SCO3289, Large membrane protein, Streptomyces coelicolor

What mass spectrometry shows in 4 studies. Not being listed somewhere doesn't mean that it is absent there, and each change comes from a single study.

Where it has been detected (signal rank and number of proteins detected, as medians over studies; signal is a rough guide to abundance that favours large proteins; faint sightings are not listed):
cultured cells	#780 of 1900 (4 studies, 28 to 1100)

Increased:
41 h vs 29 h after inoculation (after vs before phosphate depletion) [mycelium of Streptomyces coelicolor M145 from batch fermentations]: 4.5× (n=3)

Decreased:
strain 2H1I vs wild type [Streptomyces coelicolor colonies grown on SFM agar]: 3.1× (n=3)
strain 8H1B vs wild type [Streptomyces coelicolor colonies grown on SFM agar]: 1.9× (n=3)
strain 9H1A vs wild type [Streptomyces coelicolor colonies grown on SFM agar]: 26× (n=3)
strain 9H1B vs wild type [Streptomyces coelicolor colonies grown on SFM agar]: 1.9× (n=3)